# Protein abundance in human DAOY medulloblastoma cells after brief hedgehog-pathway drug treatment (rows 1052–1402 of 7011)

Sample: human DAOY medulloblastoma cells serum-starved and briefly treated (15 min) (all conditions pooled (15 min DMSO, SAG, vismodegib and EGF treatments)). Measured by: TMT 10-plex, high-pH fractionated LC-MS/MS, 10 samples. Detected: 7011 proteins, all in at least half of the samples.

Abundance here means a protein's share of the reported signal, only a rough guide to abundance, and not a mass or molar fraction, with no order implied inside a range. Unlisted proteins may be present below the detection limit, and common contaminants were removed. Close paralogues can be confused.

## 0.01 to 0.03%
- ATP-binding cassette sub-family D member 3 (ABCD3)
- 3-ketoacyl-CoA thiolase, mitochondrial (ACAA2)
- Cytoplasmic aconitate hydratase (ACO1)
- Malonate--CoA ligase ACSF3, mitochondrial (ACSF3)
- Fatty acid CoA ligase Acsl3 (ACSL3)
- Alpha-adducin (ADD1)
- Proteasomal ubiquitin receptor ADRM1 (ADRM1)
- Adenylosuccinate lyase (ADSL)
- Adenylosuccinate synthetase isozyme 2 (ADSS2)
- Glycogen debranching enzyme (AGL)
- Alkyldihydroxyacetonephosphate synthase, peroxisomal (AGPS)
- S-adenosylhomocysteine hydrolase-like protein 1 (AHCYL1)
- Aminoacyl tRNA synthase complex-interacting multifunctional protein 2 (AIMP2)
- AH receptor-interacting protein (AIP)
- GTP:AMP phosphotransferase AK3, mitochondrial (AK3)
- Aldehyde dehydrogenase, mitochondrial (ALDH2)
- Aldehyde dehydrogenase family 3 member A2 (ALDH3A2)
- Succinate-semialdehyde dehydrogenase, mitochondrial (ALDH5A1)
- Methylmalonate-semialdehyde/malonate-semialdehyde dehydrogenase [acylating], mitochondrial (ALDH6A1)
- 4-trimethylaminobutyraldehyde dehydrogenase (ALDH9A1)
- Annexin A7 (ANXA7)
- AP-2 complex subunit alpha-1 (AP2A1)
- Adipocyte plasma membrane-associated protein (APMAP)
- RNA helicase aquarius (AQR)
- ADP-ribosylation factor GTPase-activating protein 1 (ARFGAP1)
- Arginine and glutamate-rich protein 1 (ARGLU1)
- Rho GTPase-activating protein 17 (ARHGAP17)
- Actin-related protein 2/3 complex subunit 1B (ARPC1B)
- Actin-related protein 2/3 complex subunit 5 (ARPC5)
- Asparagine synthetase [glutamine-hydrolyzing] (ASNS)
- Ubiquitin-like-conjugating enzyme ATG3 (ATG3)
- Sodium/potassium-transporting ATPase subunit beta-1 (ATP1B1)
- V-type proton ATPase subunit B, brain isoform (ATP6V1B2)
- Ataxin-2-like protein (ATXN2L)
- Barrier-to-autointegration factor (BANF1)
- Apoptosis regulator BAX (BAX)
- B-cell receptor-associated protein 29 (BCAP29)
- Flavin reductase (NADPH) (BLVRB)
- 3'(2'),5'-bisphosphate nucleotidase 1 (BPNT1)
- Nuclear nucleic acid-binding protein C1D (C1D)
- C2 domain-containing protein 3 (C2CD3)
- Splicing factor C9orf78 (C9orf78)
- Adenylyl cyclase-associated protein 2 (CAP2)
- Cysteine--tRNA ligase, cytoplasmic (CARS1)
- Calpastatin (CAST)
- PAT complex subunit CCDC47 (CCDC47)
- Coiled-coil domain-containing protein 50 (CCDC50)
- G2/mitotic-specific cyclin-B1 (CCNB1)
- Copper chaperone for superoxide dismutase (CCS)
- CD2 antigen cytoplasmic tail-binding protein 2 (CD2BP2)
- Leukocyte surface antigen CD47 (CD47)
- CD9 antigen (CD9)
- Serine/threonine-protein kinase MRCK beta (CDC42BPB)
- Cyclin-dependent kinase 9 (CDK9)
- CCAAT/enhancer-binding protein zeta (CEBPZ)
- Charged multivesicular body protein 1b (CHMP1B)
- CDGSH iron-sulfur domain-containing protein 2 (CISD2)
- CLIP-associating protein 1 (CLASP1)
- Protein CLEC16A (CLEC16A)
- Collagen alpha-1(V) chain (COL5A1)
- COP9 signalosome complex subunit 3 (COPS3)
- COP9 signalosome complex subunit 5 (COPS5)
- Cytochrome c oxidase subunit 5B, mitochondrial (COX5B)
- Cytochrome c oxidase subunit 7B, mitochondrial (COX7B)
- Carnitine O-palmitoyltransferase 2, mitochondrial (CPT2)
- Quinone oxidoreductase (CRYZ)
- Cystatin-B (CSTB)
- C-terminal-binding protein 1 (CTBP1)
- Lysosomal protective protein (CTSA)
- Spliceosome-associated protein CWC15 homolog (CWC15)
- Cytochrome b5 type B (CYB5B)
- NADH-cytochrome b5 reductase 3 (CYB5R3)
- Death-associated protein kinase 3 (DAPK3)
- m7GpppX diphosphatase (DCPS)
- Dynactin subunit 1 (DCTN1)
- Putative hydrolase DDAH2 (DDAH2)
- ATP-dependent RNA helicase DDX18 (DDX18)
- Probable ATP-dependent RNA helicase DDX23 (DDX23)
- ATP-dependent RNA helicase DDX50 (DDX50)
- Probable ATP-dependent RNA helicase DDX52 (DDX52)
- 2,4-dienoyl-CoA reductase [(3E)-enoyl-CoA-producing], mitochondrial (DECR1)
- Exosome complex exonuclease RRP44 (DIS3)
- DnaJ homolog subfamily B member 1 (DNAJB1)
- DnaJ homolog subfamily C member 11 (DNAJC11)
- DnaJ homolog subfamily C member 2 (DNAJC2)
- Deoxyribonuclease-2-alpha (DNASE2)
- DNA (cytosine-5)-methyltransferase 1 (DNMT1)
- Dolichol-phosphate mannosyltransferase subunit 1 (DPM1)
- Cytoplasmic dynein 1 light intermediate chain 1 (DYNC1LI1)
- Cytoplasmic dynein 1 light intermediate chain 2 (DYNC1LI2)
- Proteasome adapter and scaffold protein ECM29 (ECPAS)
- Elongation factor 1-alpha 2 (EEF1A2)
- Eukaryotic translation initiation factor 2 subunit 2 (EIF2S2)
- Eukaryotic translation initiation factor 3 subunit B (EIF3B)
- Eukaryotic translation initiation factor 3 subunit L (EIF3L)
- Eukaryotic initiation factor 4A-II (EIF4A2)
- Eukaryotic initiation factor 4A-III (EIF4A3)
- Eukaryotic translation initiation factor 4 gamma 2 (EIF4G2)
- Elongin-A (ELOA)
- Elongin-B (ELOB)
- ER membrane protein complex subunit 2 (EMC2)
- Gamma-enolase (ENO2)
- Beta-enolase (ENO3)
- Endoplasmic reticulum aminopeptidase 1 (ERAP1)
- Endoplasmic reticulum resident protein 44 (ERP44)
- Eukaryotic peptide chain release factor subunit 1 (ETF1)
- FAS-associated factor 2 (FAF2)
- Protein FAM136A (FAM136A)
- Protein FAM50A (FAM50A)
- Fermitin family homolog 2 (FERMT2)
- Four and a half LIM domains protein 2 (FHL2)
- FK506-binding protein 15 (FKBP15)
- Peptidyl-prolyl cis-trans isomerase FKBP5 (FKBP5)
- Protein flightless-1 homolog (FLII)
- Forkhead box protein K1 (FOXK1)
- Plasma alpha-L-fucosidase (FUCA2)
- RNA-binding protein FXR1 (FXR1)
- UAP56-interacting factor (FYTTD1)
- Glucose-6-phosphate 1-dehydrogenase (G6PD)
- GTPase-activating protein and VPS9 domain-containing protein 1 (GAPVD1)
- GDP-L-fucose synthase (GFUS)
- Golgi apparatus protein 1 (GLG1)
- GDP-mannose 4,6 dehydratase (GMDS)
- N-acetylglucosamine-6-sulfatase (GNS)
- Golgin subfamily B member 1 (GOLGB1)
- Gephyrin (GPHN)
- Growth factor receptor-bound protein 2 (GRB2)
- Glutamate-rich WD repeat-containing protein 1 (GRWD1)
- Glutathione reductase, mitochondrial (GSR)
- Glutathione S-transferase Mu 3 (GSTM3)
- GTP-binding protein 4 (GTPBP4)
- GDH/6PGL endoplasmic bifunctional protein (H6PD)
- Histidine--tRNA ligase, mitochondrial (HARS2)
- Beta-hexosaminidase subunit alpha (HEXA)
- Beta-hexosaminidase subunit beta (HEXB)
- High mobility group nucleosome-binding domain-containing protein 5 (HMGN5)
- Hydroxysteroid dehydrogenase-like protein 2 (HSDL2)
- Insulin-degrading enzyme (IDE)
- Scaffold protein ILK (ILK)
- Importin-9 (IPO9)
- Immunity-related GTPase family Q protein (IRGQ)
- IST1 homolog (IST1)
- Isovaleryl-CoA dehydrogenase, mitochondrial (IVD)
- Lysine-specific histone demethylase 1A (KDM1A)
- Lysine-specific demethylase 3B (KDM3B)
- Kinesin-like protein KIF2A (KIF2A)
- Chromosome-associated kinesin KIF4A (KIF4A)
- Kinesin light chain 1 (KLC1)
- LEM domain-containing protein 2 (LEMD2)
- Legumain (LGMN)
- U6 snRNA-associated Sm-like protein LSm7 (LSM7)
- Cell growth-regulating nucleolar protein (LYAR)
- Protein LZIC (LZIC)
- Cation-dependent mannose-6-phosphate receptor (M6PR)
- Core histone macro-H2A.2 (MACROH2A2)
- Melanoma-associated antigen B1 (MAGEB1)
- Mesencephalic astrocyte-derived neurotrophic factor (MANF)
- Microtubule-associated protein 1B (MAP1B)
- S-adenosylmethionine synthase isoform type-2 (MAT2A)
- Methylcrotonoyl-CoA carboxylase beta chain, mitochondrial (MCCC2)
- Enoyl-[acyl-carrier-protein] reductase, mitochondrial (MECR)
- Mediator of RNA polymerase II transcription subunit 22 (MED22)
- Large ribosomal subunit protein bL12m (MRPL12)
- Large ribosomal subunit protein uL2m (MRPL2)
- Large ribosomal subunit protein uL30m (MRPL30)
- Small ribosomal subunit protein mS22 (MRPS22)
- Small ribosomal subunit protein mS27 (MRPS27)
- Small ribosomal subunit protein bS1m (MRPS28)
- Small ribosomal subunit protein mS34 (MRPS34)
- Small ribosomal subunit protein uS9m (MRPS9)
- DNA mismatch repair protein Msh6 (MSH6)
- ATP synthase F(0) complex subunit 8 (MT-ATP8)
- Cytochrome c oxidase subunit 2 (MT-CO2)
- Mitochondrial carrier homolog 2 (MTCH2)
- Protein LYRIC (MTDH)
- Exosome RNA helicase MTR4 (MTREX)
- c-Myc-binding protein (MYCBP)
- Myelin expression factor 2 (MYEF2)
- MYG1 exonuclease (MYG1)
- Myosin-14 (MYH14)
- Myosin regulatory light chain 12B (MYL12B)
- Nuclear receptor corepressor 2 (NCOR2)
- NADH dehydrogenase [ubiquinone] 1 alpha subcomplex subunit 5 (NDUFA5)
- NADH dehydrogenase [ubiquinone] 1 alpha subcomplex subunit 7 (NDUFA7)
- NADH dehydrogenase [ubiquinone] 1 alpha subcomplex subunit 8 (NDUFA8)
- NADH-ubiquinone oxidoreductase 75 kDa subunit, mitochondrial (NDUFS1)
- NADH dehydrogenase [ubiquinone] iron-sulfur protein 7, mitochondrial (NDUFS7)
- NADH dehydrogenase [ubiquinone] iron-sulfur protein 8, mitochondrial (NDUFS8)
- NADH dehydrogenase [ubiquinone] flavoprotein 1, mitochondrial (NDUFV1)
- NADH dehydrogenase [ubiquinone] flavoprotein 2, mitochondrial (NDUFV2)
- Ribosome quality control complex subunit NEMF (NEMF)
- Na(+)/H(+) exchange regulatory cofactor NHE-RF1 (NHERF1)
- H/ACA ribonucleoprotein complex subunit 2 (NHP2)
- 60S ribosome subunit biogenesis protein NIP7 homolog (NIP7)
- Protein NipSnap homolog 1 (NIPSNAP1)
- Protein NipSnap homolog 2 (NIPSNAP2)
- Nucleolar protein 6 (NOL6)
- Nucleolar protein 14 (NOP14)
- Ribosome biogenesis protein NOP53 (NOP53)
- Nucleobindin-1 (NUCB1)
- FMR1-interacting protein NUFIP2 (NUFIP2)
- Nuclear pore complex protein Nup107 (NUP107)
- Nuclear pore complex protein Nup133 (NUP133)
- Nuclear pore complex protein Nup205 (NUP205)
- Nuclear pore complex protein Nup50 (NUP50)
- Nuclear pore complex protein Nup88 (NUP88)
- Protein O-GlcNAcase (OGA)
- Dynamin-like GTPase OPA1, mitochondrial (OPA1)
- Serine/threonine-protein kinase OSR1 (OXSR1)
- RNA polymerase II-associated factor 1 homolog (PAF1)
- p21-activated protein kinase-interacting protein 1 (PAK1IP1)
- PALM2-AKAP2 fusion protein (PALM2AKAP2)
- Bifunctional 3'-phosphoadenosine 5'-phosphosulfate synthase 1 (PAPSS1)
- Alpha-parvin (PARVA)
- Protein RRP5 homolog (PDCD11)
- Pyruvate dehydrogenase E1 component subunit beta, mitochondrial (PDHB)
- Pyruvate dehydrogenase protein X component, mitochondrial (PDHX)
- PDZ and LIM domain protein 5 (PDLIM5)
- PDZ and LIM domain protein 7 (PDLIM7)
- Prefoldin subunit 1 (PFDN1)
- Serine/threonine-protein phosphatase PGAM5, mitochondrial (PGAM5)
- Membrane-associated progesterone receptor component 1 (PGRMC1)
- Serine/threonine-protein kinase N2 (PKN2)
- Phospholipase A-2-activating protein (PLAA)
- Procollagen-lysine,2-oxoglutarate 5-dioxygenase 2 (PLOD2)
- Protein PML (PML)
- Mitochondrial-processing peptidase subunit beta (PMPCB)
- GDP-fucose protein O-fucosyltransferase 1 (POFUT1)
- DNA polymerase delta catalytic subunit (POLD1)
- DNA-directed RNA polymerase II subunit RPB1 (POLR2A)
- DNA-directed RNA polymerase II subunit RPB2 (POLR2B)
- Inorganic pyrophosphatase (PPA1)
- Suppressor of SWI4 1 homolog (PPAN)
- Peptidyl-prolyl cis-trans isomerase E (PPIE)
- Protein phosphatase methylesterase 1 (PPME1)
- Serine/threonine-protein phosphatase 2A 55 kDa regulatory subunit B alpha isoform (PPP2R2A)
- Polyglutamine-binding protein 1 (PQBP1)
- cAMP-dependent protein kinase type I-alpha regulatory subunit (PRKAR1A)
- cAMP-dependent protein kinase type II-alpha regulatory subunit (PRKAR2A)
- Pre-mRNA-splicing factor 38B (PRPF38B)
- PC4 and SFRS1-interacting protein (PSIP1)
- Proteasome subunit beta type-3 (PSMB3)
- Proteasome subunit beta type-6 (PSMB6)
- 26S proteasome non-ATPase regulatory subunit 10 (PSMD10)
- Proteasome assembly chaperone 2 (PSMG2)
- Small ribosomal subunit protein mS39 (PTCD3)
- Prostaglandin F2 receptor negative regulator (PTGFRN)
- Pleiotrophin (PTN)
- Tyrosine-protein phosphatase non-receptor type 1 (PTPN1)
- Tyrosine-protein phosphatase non-receptor type 11 (PTPN11)
- Glycogen phosphorylase, liver form (PYGL)
- Queuosine 5'-phosphate N-glycosylase/hydrolase (QNG1)
- Ras-related protein Rab-35 (RAB35)
- Rab3 GTPase-activating protein catalytic subunit (RAB3GAP1)
- Ras-related protein Rab-5C (RAB5C)
- Double-strand-break repair protein rad21 homolog (RAD21)
- Ran GTPase-activating protein 1 (RANGAP1)
- Ribonucleoprotein PTB-binding 1 (RAVER1)
- RNA-binding protein 12 (RBM12)
- Pre-mRNA-splicing factor RBM22 (RBM22)
- RNA-binding protein 42 (RBM42)
- RNA binding motif protein, X-linked-like-1 (RBMXL1)
- E3 ubiquitin-protein ligase RBX1 (RBX1)
- Aminopeptidase B (RNPEP)
- Ribosome production factor 2 homolog (RPF2)
- Ribosomal protein eL42-like (RPL36AL)
- Ras suppressor protein 1 (RSU1)
- Scaffold attachment factor B2 (SAFB2)
- SAP domain-containing ribonucleoprotein (SARNP)
- Serine--tRNA ligase, mitochondrial (SARS2)
- Saccharopine dehydrogenase-like oxidoreductase (SCCPDH)
- Protein SCO1 homolog, mitochondrial (SCO1)
- Sterol carrier protein 2 (SCP2)
- Syntenin-1 (SDCBP)
- Septin-6 (SEPTIN6)
- Protein SET (SET)
- Splicing factor 3A subunit 3 (SF3A3)
- Splicing factor 3B subunit 4 (SF3B4)
- SH3 domain-binding glutamic acid-rich-like protein 3 (SH3BGRL3)
- Electrogenic aspartate/glutamate antiporter SLC25A13, mitochondrial (SLC25A13)
- SAFB-like transcription modulator (SLTM)
- Small acidic protein (SMAP)
- SWI/SNF-related matrix-associated actin-dependent regulator of chromatin subfamily A member 1 (SMARCA1)
- SWI/SNF-related matrix-associated actin-dependent regulator of chromatin subfamily E member 1 (SMARCE1)
- Small integral membrane protein 15 (SMIM15)
- Survival of motor neuron-related-splicing factor 30 (SMNDC1)
- Putative small nuclear ribonucleoprotein G-like protein 15 (SNRPGP15)
- Sorting nexin-12 (SNX12)
- Sorting nexin-3 (SNX3)
- Sorting nexin-6 (SNX6)
- Spartin (SPART)
- Signal recognition particle subunit SRP68 (SRP68)
- Serine/arginine-rich splicing factor 10 (SRSF10)
- Microtubule nucleation factor SSNA1 (SSNA1)
- Cohesin subunit SA-2 (STAG2)
- STAM-binding protein (STAMBP)
- Signal transducer and activator of transcription 3 (STAT3)
- Dolichyl-diphosphooligosaccharide--protein glycosyltransferase subunit STT3A (STT3A)
- Syntaxin-binding protein 2 (STXBP2)
- Syntaxin-binding protein 3 (STXBP3)
- SURP and G-patch domain-containing protein 2 (SUGP2)
- Surfeit locus protein 1 (SURF1)
- Synaptopodin (SYNPO)
- TATA-binding protein-associated factor 2N (TAF15)
- Transducin beta-like protein 3 (TBL3)
- FAST kinase domain-containing protein 4 (TBRG4)
- Very-long-chain enoyl-CoA reductase (TECR)
- Protein TFG (TFG)
- THO complex subunit 1 (THOC1)
- THO complex subunit 2 (THOC2)
- Transmembrane emp24 domain-containing protein 2 (TMED2)
- Transmembrane emp24 domain-containing protein 4 (TMED4)
- Mitochondrial import receptor subunit TOM40 homolog (TOMM40)
- Tripeptidyl-peptidase 2 (TPP2)
- Thyroid receptor-interacting protein 6 (TRIP6)
- tRNA (adenine(58)-N(1))-methyltransferase non-catalytic subunit TRM6 (TRMT6)
- CCA tRNA nucleotidyltransferase 1, mitochondrial (TRNT1)
- Tumor susceptibility gene 101 protein (TSG101)
- Translin-associated protein X (TSNAX)
- Pre-rRNA-processing protein TSR1 homolog (TSR1)
- Tetratricopeptide repeat protein 1 (TTC1)
- Tetratricopeptide repeat protein 27 (TTC27)
- Twinfilin-2 (TWF2)
- Alpha-taxilin (TXLNA)
- Thioredoxin reductase 1, cytoplasmic (TXNRD1)
- Thioredoxin reductase 2, mitochondrial (TXNRD2)
- U2 snRNP-associated SURP motif-containing protein (U2SURP)
- NEDD8-activating enzyme E1 catalytic subunit (UBA3)
- Ubiquitin-associated protein 2-like (UBAP2L)
- Ubiquitin-like protein 4A (UBL4A)
- UBX domain-containing protein 6 (UBXN6)
- Uridine 5'-monophosphate synthase (UMPS)
- Protein unc-45 homolog A (UNC45A)
- Regulator of nonsense transcripts 1 (UPF1)
- Cytochrome b-c1 complex subunit 8 (UQCRQ)
- Ubiquitin carboxyl-terminal hydrolase 10 (USP10)
- Ubiquitin carboxyl-terminal hydrolase 7 (USP7)
- Prefoldin subunit 3 (VBP1)
- Vacuolar protein sorting-associated protein 16 homolog (VPS16)
- Vacuolar protein sorting-associated protein 33B (VPS33B)
- Vacuolar protein sorting-associated protein 35 (VPS35)
- Actin-binding protein WASF2 (WASF2)
- WD repeat and HMG-box DNA-binding protein 1 (WDHD1)
- Exportin-5 (XPO5)
- Transcriptional coactivator YAP1 (YAP1)
- YLP motif-containing protein 1 (YLPM1)
- Zinc finger CCCH domain-containing protein 15 (ZC3H15)
- Zinc finger CCCH domain-containing protein 18 (ZC3H18)
- Zinc finger CCCH domain-containing protein 4 (ZC3H4)
- DBIRD complex subunit ZNF326 (ZNF326)
- Zinc finger protein 638 (ZNF638)